# PTER, Parathion hydrolase-related protein in Sus scrofa

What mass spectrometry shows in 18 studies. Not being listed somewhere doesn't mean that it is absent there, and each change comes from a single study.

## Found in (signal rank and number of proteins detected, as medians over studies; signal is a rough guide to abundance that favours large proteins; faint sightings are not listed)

  kidney [no. 160 of 3300 (1 study)]
  pancreas [no. 730 of 6500 (2 studies, 420 to 1000)]
  skeletal muscle [no. 650 of 3000 (1 study)]
  liver [no. 830 of 3700 (2 studies, 810 to 840)]
  endometrium [no. 1200 of 5100 (1 study)]
  lung [no. 1300 of 6100 (1 study)]
  caudate nucleus [no. 1300 of 5100 (1 study)]
  cerebral cortex [no. 1600 of 4600 (1 study)]
  longissimus dorsi muscle [no. 1900 of 5100 (1 study)]
  lung [no. 1800 of 4600 (1 study)]
  breast [no. 1400 of 2200 (1 study)]
  granulosa cells [no. 2000 of 4300 (1 study)]
  lung lower lobe [no. 1900 of 3200 (1 study)]
  lung upper lobe [no. 2000 of 2900 (1 study)]
  jejunum [no. 2400 of 3500 (1 study)]
  right ventricle [no. 3000 of 5000 (1 study)]
  left atrium [no. 3200 of 5200 (1 study)]
  right atrium [no. 3200 of 5200 (1 study)]
  left ventricle [no. 3100 of 5000 (1 study)]
  anterior pituitary cells [no. 4500 of 6400 (1 study)]

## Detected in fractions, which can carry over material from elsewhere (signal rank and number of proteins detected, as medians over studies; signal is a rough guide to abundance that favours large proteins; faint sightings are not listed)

  kidney, cytosol [no. 82 of 1600 (1 study)]

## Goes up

  longissimus dorsi muscle of large-body Lijiang pigs; 6 months vs 0 months old, large-body Lijiang pigs: 4.7x (n=3)
  longissimus dorsi muscle of small-body Lijiang pigs; 6 months vs 0 months old, small-body Lijiang pigs: 6.3x (n=3)

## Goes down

  skeletal muscle (tibialis cranialis) of 3.5-month-old pigs; Duchenne muscular dystrophy model (DMD exon 52 deletion) vs wild type: 3.5x (n=3)